Title: Streptomyces coelicolor Oxidoreductase (SCO6829)

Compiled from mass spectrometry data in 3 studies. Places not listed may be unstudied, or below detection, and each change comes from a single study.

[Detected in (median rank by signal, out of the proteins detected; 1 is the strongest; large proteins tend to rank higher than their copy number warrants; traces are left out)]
  cultured cells — #850 of 1900 (2 studies, 830 to 870)

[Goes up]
  Streptomyces coelicolor colonies grown on SFM agar | strain 2H1I vs wild type | 2.7-fold (n=3)
  Streptomyces coelicolor colonies grown on SFM agar | strain 9H1A vs wild type | 3-fold (n=3)
  Streptomyces coelicolor A3(2) scbA deletion strains grown on solid 79NG medium | atrA overexpression vs empty vector, both in scbA deletion strain, 27 h | 5.5-fold (n=3)